Title: Ighd (Immunoglobulin heavy constant delta), Mus musculus

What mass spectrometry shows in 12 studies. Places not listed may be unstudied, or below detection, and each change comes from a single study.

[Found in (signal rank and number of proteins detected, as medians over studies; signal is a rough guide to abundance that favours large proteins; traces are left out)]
B cells [rank 440 of 6000 (3 studies, 330 to 1600)]
marginal zone B cells [rank 1000 of 4900 (1 study)]
splenic marginal zone B cells [rank 1000 of 4900 (1 study)]
activated B cells [rank 1400 of 7800 (2 studies, 1300 to 1500)]
cerebrospinal fluid [rank 1700 of 2800 (1 study)]
splenic red pulp macrophages [rank 2800 of 6400 (1 study)]
intestine [rank 5200 of 8000 (1 study)]

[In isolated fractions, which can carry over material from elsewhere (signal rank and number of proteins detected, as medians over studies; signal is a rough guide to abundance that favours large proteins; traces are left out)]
spleen, integral membranes [rank 610 of 2200 (1 study)]

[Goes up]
rapamycin vs no rapamycin, both with anti-IgM + anti-CD40 + IL-4 [primary B cells from mouse lymph nodes, activated in culture]: 1.8× (n=3)
adenine-induced chronic kidney disease vs control diet, both vehicle-treated [tibial bone marrow of adult male C57BL/6JCrl mice]: 1.8× (n=5)
4 weeks vs 1 week of age [spleen of C57BL/6J mice]: 8.6× (n=10)

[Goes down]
LPS and IL-4 (24 h) vs naive [CD19+ B cells sorted from lymph nodes of adult C57BL/6 mice]: 1.5× (n=3)
TLR9 ligand added vs none, in wild-type B cells stimulated with anti-IgM and anti-CD40 [splenic CD23+ B cells from mice, purified and stimulated in vitro]: 2.4× (n=4)
TLR9 ligand added vs none, in Rock1 knockout B cells stimulated with anti-IgM and anti-CD40 [splenic CD23+ B cells from mice, purified and stimulated in vitro]: 2.1× (n=4)
anti-CD40 + IL-4 (40 h) vs naive [B cells purified from lymph nodes of adult C57BL/6 mice]: 2.8× (n=3)
anti-IgM (40 h) vs naive [B cells purified from lymph nodes of adult C57BL/6 mice]: 4.7× (n=3)
anti-IgM + anti-CD40 (40 h) vs naive [B cells purified from lymph nodes of adult C57BL/6 mice]: 8.2× (n=3)
anti-IgM + anti-CD40 + IL-4 (40 h) vs naive [B cells purified from lymph nodes of adult C57BL/6 mice]: 27× (n=3)
anti-IgM + IL-4 (40 h) vs naive [B cells purified from lymph nodes of adult C57BL/6 mice]: 16× (n=3)
bispecific anti-sclerostin/DKK1 antibody vs vehicle, in chronic kidney disease mice [tibial bone marrow of adult male C57BL/6JCrl mice]: 2.2× (n=5)
medium from Atg7 knockout adipocytes vs medium from wild type adipocytes, both on high-fat diet [medium conditioned for 24 h by gonadal white adipose tissue adipocytes from high-fat-diet-fed mice]: 2.2× (n=4)